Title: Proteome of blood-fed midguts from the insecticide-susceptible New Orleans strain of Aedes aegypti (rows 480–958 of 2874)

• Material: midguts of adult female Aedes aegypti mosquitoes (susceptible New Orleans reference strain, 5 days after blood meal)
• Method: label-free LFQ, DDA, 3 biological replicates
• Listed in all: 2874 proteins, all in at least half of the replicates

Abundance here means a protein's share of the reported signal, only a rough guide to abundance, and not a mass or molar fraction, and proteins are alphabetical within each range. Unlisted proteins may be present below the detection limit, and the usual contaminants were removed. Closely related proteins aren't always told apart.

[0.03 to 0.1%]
Gene name,Protein
110675318,V-type proton ATPase subunit
5564161,Stress-induced-phosphoprotein 1
5564972,Translocon Sec61/SecY plug domain-containing protein
5566684,Nucleosome assembly protein NAP-17
5566809,Uncharacterized protein
5567290,Uncharacterized protein
5567616,Strictosidine synthase conserved region domain-containing protein
5567857,26S proteasome non-ATPase regulatory subunit 2
5567883,Sulfotransferase domain-containing protein
5567930,EF-hand domain-containing protein
5568150,"Asparagine--tRNA ligase, cytoplasmic"
5568526,Uncharacterized protein
5568618,Protein phosphatase PP2A regulatory subunit A
5568633,Peroxisomal multifunctional enzyme type 2
5569141,UDP-glucose 4-epimerase
5569183,EF-hand domain-containing protein
5569219,Protein transport protein SEC23
5569521,Uncharacterized protein
5570050,Eukaryotic translation initiation factor 5
5572372,MD-2-related lipid-recognition domain-containing protein
5572552,"26S protease (S4) regulatory subunit, putative"
5572735,small monomeric GTPase
5572843,Uncharacterized protein
5573731,"Heat shock protein 75 kDa, mitochondrial"
5574255,LIM zinc-binding domain-containing protein
5574270,Integrin alpha second immunoglobulin-like domain-containing protein
5574403,Sorbitol dehydrogenase
5574429,NADH dehydrogenase [ubiquinone] 1 alpha subcomplex subunit 7
5574912,"Aspartate--tRNA ligase, cytoplasmic"
5575287,Uncharacterized protein
5575715,Elongation initiation factor 5C
5576010,Thioredoxin domain-containing protein 17
5576078,Actin-related protein 3
5576099,Uncharacterized protein
5577630,Cytochrome c oxidase subunit VIa/COX13
5577809,coproporphyrinogen oxidase
5579044,Uncharacterized protein
5579045,"Glutaredoxin-2, mitochondrial"
5579878,Uncharacterized protein
AAEL003161,Adenylosuccinate synthetase
AAEL006684,Cytokine-like nuclear factor N-PAC
AAEL006895,ATP-dependent 6-phosphofructokinase
AAEL007818,Trypsin 3A1
AAEL010248,AAEL010248-PA
AAEL012172,S-methyl-5'-thioadenosine phosphorylase
AAEL013144,Eukaryotic translation initiation factor 3 subunit I
AaeL_AAEL000081,AAEL000081-PA
AaeL_AAEL000944,AAEL000944-PA
AaeL_AAEL001516,Protein transport protein Sec31A
AaeL_AAEL001649,AAEL001649-PA
AaeL_AAEL001863,AAEL001863-PA
AaeL_AAEL001979,AAEL001979-PB
AaeL_AAEL002174,Dolichyl-diphosphooligosaccharide--protein glycosyltransferase 48 kDa subunit
AaeL_AAEL002416,Hydroxysteroid dehydrogenase-like protein 2
AaeL_AAEL002687,Sterol carrier protein 2
AaeL_AAEL002841,"Hydroxyacyl-coenzyme A dehydrogenase, mitochondrial"
AaeL_AAEL003125,"Isovaleryl-CoA dehydrogenase, mitochondrial"
AaeL_AAEL003188,sphinganine-1-phosphate aldolase
AaeL_AAEL003318,Oligopeptide transporter 1
AaeL_AAEL004313,Peptidylprolyl isomerase
AaeL_AAEL004461,AAEL004461-PA
AaeL_AAEL004977,AAEL004977-PA
AaeL_AAEL005165,
AaeL_AAEL005216,AAEL005216-PA
AaeL_AAEL005289,Ornithine aminotransferase
AaeL_AAEL005455,CTP synthase
AaeL_AAEL005676,Adenosine deaminase
AaeL_AAEL005832,Programmed cell death protein 4
AaeL_AAEL005931,"6-phosphogluconate dehydrogenase, decarboxylating"
AaeL_AAEL006187,AAEL006187-PA
AaeL_AAEL006372,AAEL006372-PA
AaeL_AAEL006415,leucine--tRNA ligase
AaeL_AAEL006582,Calcium-transporting ATPase
AaeL_AAEL007029,AAEL007029-PA
AaeL_AAEL007033,Pyrroline-5-carboxylate reductase
AaeL_AAEL007049,Proteasome subunit beta
AaeL_AAEL007132,"Dynein heavy chain, cytoplasmic"
AaeL_AAEL007184,V-type proton ATPase subunit G
AaeL_AAEL007226,AAEL007226-PA
AaeL_AAEL007609,Histone H2A
AaeL_AAEL007883,Peptidylprolyl isomerase
AaeL_AAEL007990,AAEL007990-PA
AaeL_AAEL008131,UMP-CMP kinase
AaeL_AAEL008341,Adenosylhomocysteinase
AaeL_AAEL008542,Kinesin-like protein
AaeL_AAEL008565,AAEL008565-PA
AaeL_AAEL008610,AAEL008610-PA
AaeL_AAEL008930,Serine/threonine-protein phosphatase
AaeL_AAEL009216,AAEL009216-PA
AaeL_AAEL009275,Serine/threonine-protein phosphatase
AaeL_AAEL009291,Carboxypeptidase
AaeL_AAEL009646,AAEL009646-PA
AaeL_AAEL010508,AAEL010508-PA
AaeL_AAEL010520,AAEL010520-PA
AaeL_AAEL010521,Dolichyl-diphosphooligosaccharide--protein glycosyltransferase subunit 2
AaeL_AAEL010573,40S ribosomal protein S25
AaeL_AAEL010901,AAEL010901-PA
AaeL_AAEL011137,Succinyl-CoA:3-ketoacid-coenzyme A transferase
AaeL_AAEL011206,Aminoacylase
AaeL_AAEL011276,Mitochondrial glutamate carrier 2
AaeL_AAEL012092,AAEL012092-PA
AaeL_AAEL012120,AAEL012120-PA
AaeL_AAEL012240,AAEL012240-PA
AaeL_AAEL012394,Glucosidase 2 subunit beta
AaeL_AAEL012825,Bifunctional purine biosynthesis protein ATIC
AaeL_AAEL012860,AAEL012860-PA
AaeL_AAEL013071,Dolichyl-diphosphooligosaccharide--protein glycosyltransferase subunit 1
AaeL_AAEL013341,AAEL013341-PB
AaeL_AAEL013613,Pyruvate dehydrogenase E1 component subunit alpha
AaeL_AAEL014110,sulfite oxidase
AaeL_AAEL014605,AAEL014605-PA
AaeL_AAEL014702,Lysine--tRNA ligase
AaeL_AAEL014959,AAEL014959-PA
AaeL_AAEL017075,AAEL017075-PC
AaeL_AAEL017437,Nucleolar protein 58
COII,Cytochrome c oxidase subunit 2
CYP6Z9,AAEL009129-PA
eIF3-S4-1,Eukaryotic translation initiation factor 3 subunit G
eIF3-S7,Eukaryotic translation initiation factor 3 subunit D
GSTe4,glutathione transferase
MAL1,Salivary alpha-glucosidase
MNSOD1,Superoxide dismutase
TPX3,AAEL014548-PA

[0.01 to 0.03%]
Gene,Name
110674164,Uncharacterized protein
110678485,Cytochrome b5 heme-binding domain-containing protein
110681189,Thioredoxin domain-containing protein
23687632,Uncharacterized protein
5563729,Aldehyde dehydrogenase domain-containing protein
5563882,6-phosphogluconolactonase
5563914,"Enoyl-[acyl-carrier-protein] reductase, mitochondrial"
5564072,Uncharacterized protein
5564130,NADP-dependent oxidoreductase domain-containing protein
5564231,Microtubule binding protein
5564249,Uncharacterized protein
5564314,Uncharacterized protein
5564392,CDGSH iron-sulfur domain-containing protein 2 homologue
5564793,Uncharacterized protein
5565048,Uncharacterized protein
5565155,Uncharacterized protein
5565366,"Very long-chain specific acyl-CoA dehydrogenase, mitochondrial"
5565652,Uncharacterized protein
5565777,TATA-binding protein interacting (TIP20) domain-containing protein
5565927,Uncharacterized protein
5566442,Phosphoribosylformylglycinamidine synthase
5566485,Multifunctional fusion protein
5566542,Uncharacterized protein
5566689,Uncharacterized protein
5566701,Uncharacterized protein
5566975,"Short-chain specific acyl-CoA dehydrogenase, mitochondrial"
5567139,Uncharacterized protein
5567396,Uncharacterized protein
5567421,Uncharacterized protein
5567448,Uncharacterized protein
5567500,"39S ribosomal protein L12, mitochondrial"
5567793,NADH dehydrogenase [ubiquinone] 1 alpha subcomplex subunit 6
5567898,AB hydrolase-1 domain-containing protein
5567964,trypsin
5568116,Uncharacterized protein
5568132,EF-hand domain-containing protein
5568331,Uncharacterized protein
5568355,glutathione transferase
5568408,Microsomal glutathione S-transferase 1
5568690,ADP-ribosylation factor
5568862,Ubiquilin-like protein
5569005,Uncharacterized protein
5569015,cAMP-dependent protein kinase
5569016,Mesencephalic astrocyte-derived neurotrophic factor homolog
5569075,Uncharacterized protein
5569076,RNA helicase
5569181,Translocon-associated protein subunit gamma
5569443,SMB domain-containing protein
5569661,Uncharacterized protein
5569945,Bleomycin hydrolase
5570068,mannose-1-phosphate guanylyltransferase
5570070,Uncharacterized protein
5570090,Uncharacterized protein
5570147,Mitochondrial import inner membrane translocase subunit
5570396,Uncharacterized protein
5570653,Surfeit 4 cargo protein
5570879,Uncharacterized protein
5570960,Barrier-to-autointegration factor-like protein
5571006,RNA helicase
5571011,Transcriptional coactivator p15 (PC4) C-terminal domain-containing protein
5571047,Transcription factor MBF1
5571298,Uncharacterized protein
5571419,dynamin GTPase
5571429,Uncharacterized protein
5571450,"NADH dehydrogenase [ubiquinone] 1 beta subcomplex subunit 5, mitochondrial"
5571484,U2A'/phosphoprotein 32 family A C-terminal domain-containing protein
5571511,Vesicle-fusing ATPase
5571735,Mitochondrial cytochrome c oxidase subunit VIC
5571789,RAB family GTPase
5572024,Peptidase M3A/M3B catalytic domain-containing protein
5572075,Uncharacterized protein
5572082,glutamine--fructose-6-phosphate transaminase (isomerizing)
5572119,palmitoyl-protein hydrolase
5572121,Cytochrome c oxidase assembly factor 3
5572383,NTF2-related export protein
5572525,Uncharacterized protein
5572643,COP9 signalosome complex subunit 4
5572651,Eukaryotic initiation factor 4E binding protein
5572696,"ATP synthase F(0) complex subunit e, mitochondrial"
5572853,Uncharacterized protein
5573016,LIM zinc-binding domain-containing protein
5573103,Beta-ureidopropionase
5573216,hydroxymethylbilane synthase
5573395,Mitochondrial-processing peptidase subunit alpha
5573411,histidine--tRNA ligase
5573467,Guanine nucleotide-binding protein subunit alpha
5573473,Uncharacterized protein
5573623,"1,4-alpha-glucan branching enzyme"
5573753,26S proteasome non-ATPase regulatory subunit 7
5573858,Zinc carboxypeptidase A 1
5573863,Lysosome-associated membrane glycoprotein 5
5574204,Uncharacterized protein
5574237,Guanylate kinase
5574637,Uncharacterized protein
5574929,Eukaryotic translation initiation factor 2 subunit 2
5574980,26S protease regulatory subunit 6a
5574995,Mitochondrial import inner membrane translocase subunit
5575273,Eukaryotic peptide chain release factor subunit 1
5575372,Uncharacterized protein
5575395,Band 7 domain-containing protein
5575512,Uncharacterized protein
5575837,Casein kinase II subunit alpha
5575843,Probable 26S proteasome non-ATPase regulatory subunit 3
5575980,Uncharacterized protein
5576103,Mitochondrial NADH-ubiquinone oxidoreductase 9 kDa subunit-like protein
5576124,Uncharacterized protein
5576223,NADH dehydrogenase [ubiquinone] 1 beta subcomplex subunit 4
5576266,26S proteasome subunit S9
5576348,Saccharopine dehydrogenase NADP binding domain-containing protein
5576349,phenylalanine--tRNA ligase
5576353,Mitochondrial NADH dehydrogenase (Ubiquinone) 1 alpha subcomplex
5576800,Aminopeptidase
5577035,26S proteasome regulatory subunit 7
5577257,Large ribosomal subunit protein uL3m
5577545,MIF4G domain-containing protein
5577991,Uncharacterized protein
5578104,Regulator of microtubule dynamics protein 1
5578184,H/ACA snoRNP protein NHP2
5578269,Farnesyl pyrophosphate synthase
5578361,Aquaporin 2
5578443,Mitochondrial proton/calcium exchanger protein
5578596,F-actin-capping protein subunit alpha
5578686,Small glutamine-rich tetratricopeptide repeat (TPR)-containing protein
5579023,tRNA (cytosine(34)-C(5))-methyltransferase
5579263,Ubiquitin-conjugating enzyme E2
5579809,Uncharacterized protein
5579836,Uncharacterized protein
5579924,ribonuclease III
5580008,Peptidase C1A papain C-terminal domain-containing protein
5580057,CRAL-TRIO domain-containing protein
5580157,Probable glutamine--tRNA ligase
AAEL000109,Enolase-phosphatase E1
AAEL000605,AAEL000605-PA
AAEL000934,Clathrin light chain
AAEL002779,Ribokinase
AAEL003512,Aquaporin AQPAe.a
AAEL003536,E3 UFM1-protein ligase 1 homolog
AAEL004076,Ubiquitin-like modifier-activating enzyme 5
AAEL005968,Ubiquitin-fold modifier-conjugating enzyme 1
AAEL006472,AAEL006472-PA
AAEL007945,Eukaryotic translation initiation factor 3 subunit H
AAEL009169,AAEL009169-PA
AAEL009241,AAEL009241-PA
AAEL010698,AAEL010698-PA
AAEL012279,Eukaryotic translation initiation factor 3 subunit J
AAEL012466,Integrin beta
AAEL801190,AAEL003326-PA
AaeL_AAEL000199,"Probable arginine--tRNA ligase, cytoplasmic"
AaeL_AAEL000311,AAEL000311-PA
AaeL_AAEL000314,AAEL000314-PA
AaeL_AAEL000339,AAEL000339-PA
AaeL_AAEL000703,"Alpha-1,4 glucan phosphorylase"
AaeL_AAEL000713,Reticulon-like protein
AaeL_AAEL000728,Ribosomal protein S6 kinase
AaeL_AAEL000759,GCS light chain
AaeL_AAEL000766,AAEL000766-PA
AaeL_AAEL000859,AAEL000859-PA
AaeL_AAEL000905,Carboxylic ester hydrolase
AaeL_AAEL000915,AAEL000915-PA
AaeL_AAEL000948,AAEL000948-PA
AaeL_AAEL000986,"NADH dehydrogenase [ubiquinone] 1 beta subcomplex subunit 8, mitochondrial"
AaeL_AAEL001020,Regucalcin
AaeL_AAEL001044,Tyrosine--tRNA ligase
AaeL_AAEL001101,ATP-binding cassette sub-family F member 1
AaeL_AAEL001112,Ubiquitinyl hydrolase 1
AaeL_AAEL001164,NADH dehydrogenase [ubiquinone] 1 alpha subcomplex subunit 12
AaeL_AAEL001360,Coronin
AaeL_AAEL001375,AAEL001375-PA
AaeL_AAEL001577,AAEL001577-PA
AaeL_AAEL001623,Proteasome activator subunit
AaeL_AAEL001769,RNA helicase
AaeL_AAEL001904,Arp2/3 complex 34 kDa subunit
AaeL_AAEL002077,UV excision repair protein RAD23
AaeL_AAEL002158,Ferritin
AaeL_AAEL002184,F-actin-capping protein subunit beta
AaeL_AAEL002350,AAEL002350-PA
AaeL_AAEL002401,Proteasome subunit beta type
AaeL_AAEL002407,DNA damage-binding protein 1
AaeL_AAEL002426,FXNA-like protease
AaeL_AAEL002510,Serine hydroxymethyltransferase
AaeL_AAEL002558,AAEL002558-PA
AaeL_AAEL002776,AAEL002776-PA
AaeL_AAEL002906,26S proteasome non-ATPase regulatory subunit 1
AaeL_AAEL002924,AAEL002924-PA
AaeL_AAEL003130,Endoplasmic reticulum transmembrane protein
AaeL_AAEL003352,60S ribosomal protein 15.5kD/SNU13
AaeL_AAEL003373,AAEL003373-PA
AaeL_AAEL003377,Signal recognition particle subunit SRP72
AaeL_AAEL003431,Proteasome subunit beta type
AaeL_AAEL003453,AAEL003453-PA
AaeL_AAEL003491,Pyridoxal phosphate homeostasis protein
AaeL_AAEL003623,AAEL003623-PA
AaeL_AAEL003769,Methionine aminopeptidase
AaeL_AAEL003785,ER membrane protein complex subunit 1
AaeL_AAEL003829,"Dynamin-like GTPase OPA1, mitochondrial"
AaeL_AAEL003871,Proteasome subunit alpha type
AaeL_AAEL003882,Nucleoprotein TPR
AaeL_AAEL003903,acid phosphatase
AaeL_AAEL003954,AAEL003954-PA
AaeL_AAEL004027,AAEL004027-PA
AaeL_AAEL004043,AAEL004043-PA
AaeL_AAEL004081,AAEL004081-PA
AaeL_AAEL004137,"Short-chain specific acyl-CoA dehydrogenase, mitochondrial"
AaeL_AAEL004151,60S ribosomal protein L29
AaeL_AAEL004178,Ribose-phosphate pyrophosphokinase 2
AaeL_AAEL004209,AAEL004209-PA
AaeL_AAEL004308,Proteasome subunit alpha type
AaeL_AAEL004327,Valine--tRNA ligase
AaeL_AAEL004345,"Cysteine--tRNA ligase, cytoplasmic"
AaeL_AAEL004438,GrpE protein homolog
AaeL_AAEL004452,AAEL004452-PA
AaeL_AAEL004563,26S proteasome regulatory complex ATPase RPT4
AaeL_AAEL004587,AAEL004587-PA
AaeL_AAEL004613,Phenylalanine--tRNA ligase beta subunit
AaeL_AAEL004738,Methionine aminopeptidase 2
AaeL_AAEL004755,"Enoyl-CoA delta isomerase 1, mitochondrial"
AaeL_AAEL004859,AAEL004859-PA
AaeL_AAEL004969,AAEL004969-PA
AaeL_AAEL005276,AAEL005276-PA
AaeL_AAEL005538,
AaeL_AAEL005552,Succinate--CoA ligase
AaeL_AAEL005561,Calcium-transporting ATPase
AaeL_AAEL005790,Malic enzyme
AaeL_AAEL005808,Aminopeptidase
AaeL_AAEL005830,Proteasome subunit alpha type
AaeL_AAEL005897,MICOS complex subunit
AaeL_AAEL005946,NADH dehydrogenase [ubiquinone] 1 subunit C2
AaeL_AAEL006061,Proteasome subunit alpha type
AaeL_AAEL006085,"C-1-tetrahydrofolate synthase, cytoplasmic"
AaeL_AAEL006171,AAEL006171-PA
AaeL_AAEL006474,"Lon protease homolog, mitochondrial"
AaeL_AAEL006531,AAEL006531-PA
AaeL_AAEL006573,AAEL006573-PA
AaeL_AAEL006693,Uroporphyrinogen decarboxylase
AaeL_AAEL006704,AAEL006704-PA
AaeL_AAEL006911,AAEL006911-PA
AaeL_AAEL006912,AAEL006912-PA
AaeL_AAEL007042,AAEL007042-PA
AaeL_AAEL007173,AAEL007173-PB
AaeL_AAEL007236,Farnesoic acid o-methyltransferase-like protein
AaeL_AAEL007288,Dynamin
AaeL_AAEL007297,26S proteasome regulatory subunit 6B
AaeL_AAEL007383,Ferritin
AaeL_AAEL007391,AAEL007391-PA
AaeL_AAEL007400,Signal recognition particle 54 kDa protein
AaeL_AAEL007414,AAEL007414-PA
AaeL_AAEL007506,AAEL007506-PA
AaeL_AAEL007536,AAEL007536-PA
AaeL_AAEL007546,Actin-related protein 2/3 complex subunit
AaeL_AAEL007565,AAEL007565-PA
AaeL_AAEL007633,dihydropyrimidinase
AaeL_AAEL007799,AAEL007799-PA
Aael_AAEL007893,AAEL007893-PA
AaeL_AAEL008072,"Probable NADH dehydrogenase [ubiquinone] iron-sulfur protein 7, mitochondrial"
AaeL_AAEL008105,Glutamate--cysteine ligase
AaeL_AAEL008155,Aminopeptidase N
AaeL_AAEL008159,AAEL008159-PA
AaeL_AAEL008490,NADH dehydrogenase [ubiquinone] 1 beta subcomplex subunit 7
AaeL_AAEL008567,trypsin
AaeL_AAEL008609,Zinc carboxypeptidase A 1
AaeL_AAEL008734,AAEL008734-PA
AaeL_AAEL008921,AAEL008921-PA
AaeL_AAEL009041,Actin-related protein 2/3 complex subunit 4
AaeL_AAEL009059,Actin-related protein 2/3 complex subunit 5
AaeL_AAEL009080,AAEL009080-PA
AaeL_AAEL009154,Glutathione synthetase
AaeL_AAEL009160,AAEL009160-PA
AaeL_AAEL009273,Inosine-5-monophosphate dehydrogenase
AaeL_AAEL009320,T-complex protein 1 subunit alpha
AaeL_AAEL009462,hydroxyacylglutathione hydrolase
AaeL_AAEL009490,AAEL009490-PA
AaeL_AAEL009497,Phosphomannomutase
AaeL_AAEL009604,Receptor expression-enhancing protein
AaeL_AAEL009653,40S ribosomal protein S30
AaeL_AAEL009658,Trehalase
AaeL_AAEL009664,Aldehyde dehydrogenase
AaeL_AAEL009884,AAEL009884-PA
AaeL_AAEL009948,AAEL009948-PA
AaeL_AAEL010008,"3-hydroxyisobutyryl-CoA hydrolase, mitochondrial"
AaeL_AAEL010032,AAEL010032-PA
AaeL_AAEL010037,"phosphoglucomutase (alpha-D-glucose-1,6-bisphosphate-dependent)"
AaeL_AAEL010048,26S proteasome non-ATPase regulatory subunit 6
AaeL_AAEL010060,Signal recognition particle subunit SRP68
AaeL_AAEL010087,Proteasome subunit alpha type
AaeL_AAEL010099,AAEL010099-PA
AaeL_AAEL010157,Microsomal glutathione S-transferase 1
AaeL_AAEL010384,Indole-3-acetaldehyde oxidase
AaeL_AAEL010479,Facilitated trehalose transporter Tret1
AaeL_AAEL010505,Ribulose-phosphate 3-epimerase
AaeL_AAEL010590,Aldose 1-epimerase
AaeL_AAEL010640,Trifunctional purine biosynthetic protein adenosine-3
AaeL_AAEL010743,cysteine desulfurase
AaeL_AAEL010826,Histone-lysine N-methyltransferase
AaeL_AAEL011104,AAEL011104-PA
AaeL_AAEL011112,
AaeL_AAEL011650,AP complex subunit beta
AaeL_AAEL012010,AAEL012010-PA
AaeL_AAEL012095,26S proteasome regulatory chain 4
AaeL_AAEL012134,AAEL012134-PA
AaeL_AAEL012171,AAEL012171-PA
AaeL_AAEL012278,"Presequence protease, mitochondrial"
AaeL_AAEL012317,MICOS complex subunit MIC13
AaeL_AAEL012427,AAEL012427-PA
AaeL_AAEL012439,"Delta(3,5)-Delta(2,4)-dienoyl-CoA isomerase, mitochondrial"
AaeL_AAEL012457,Prostaglandin reductase 1
AaeL_AAEL012621,AAEL012621-PA
AaeL_AAEL012702,AAEL012702-PA
AaeL_AAEL012786,AAEL012786-PA
AaeL_AAEL012807,Ubiquitin carboxyl-terminal hydrolase
AaeL_AAEL012835,phospholipase A2
AaeL_AAEL012964,AAEL012964-PA
AaeL_AAEL013068,Serine/threonine-protein phosphatase
AaeL_AAEL013075,AAEL013075-PA
AaeL_AAEL013089,Proteasome subunit alpha type
AaeL_AAEL013214,cGMP-dependent protein kinase
AaeL_AAEL013225,NADH-cytochrome b5 reductase
AaeL_AAEL013230,Coatomer subunit delta
AaeL_AAEL013236,Proteasome subunit beta type
AaeL_AAEL013287,AAEL013287-PA
AaeL_AAEL013628,AAEL013628-PA
AaeL_AAEL013676,26S proteasome regulatory subunit 8
AaeL_AAEL013703,AAEL013703-PA
AaeL_AAEL013704,AAEL013704-PA
AaeL_AAEL013744,"NADH dehydrogenase [ubiquinone] iron-sulfur protein 4, mitochondrial"
AaeL_AAEL013885,AAEL013885-PA
AaeL_AAEL013899,AAEL013899-PA
AaeL_AAEL013967,"Probable methylcrotonoyl-CoA carboxylase beta chain, mitochondrial"
AaeL_AAEL014107,Sugar phosphate phosphatase
AaeL_AAEL014199,Dihydropyrimidine dehydrogenase [NADP(+)]
AaeL_AAEL014272,AAEL014272-PA
AaeL_AAEL014325,26S proteasome regulatory complex subunit RPN5/PSMD12
AaeL_AAEL014379,AAEL014379-PA
AaeL_AAEL014393,lactoylglutathione lyase
AaeL_AAEL014639,AAEL014639-PA
AaeL_AAEL014797,glutaryl-CoA dehydrogenase (ETF)
AaeL_AAEL015100,AAEL015100-PA
AaeL_AAEL015410,AMP deaminase 2
AaeL_AAEL017159,Ubiquitin carboxyl-terminal hydrolase
AaeL_AAEL017253,Lymphotoxin beta receptor inhibitor
ALP,alkaline phosphatase
Ars2,Serrate RNA effector molecule homolog
Cdc42,Cdc42 homolog
coq3,"Ubiquinone biosynthesis O-methyltransferase, mitochondrial"
CYP9J8,AAEL006811-PA
eIF3-S5,Eukaryotic translation initiation factor 3 subunit F
eIF3-S6,Eukaryotic translation initiation factor 3 subunit E
FERH,Ferritin heavy chain
Gnpda1,Glucosamine-6-phosphate deaminase
GSTt1,AAEL009017-PA
J9HT71,Adenylosuccinate lyase
KAT,Kynurenine aminotransferase
PIWI5,AAEL013233-PA
Q16SX9,AAEL010449-PA
RpL38,Large ribosomal subunit protein eL38
SUI1,Eukaryotic translation initiation factor eIF1
twf,Twinfilin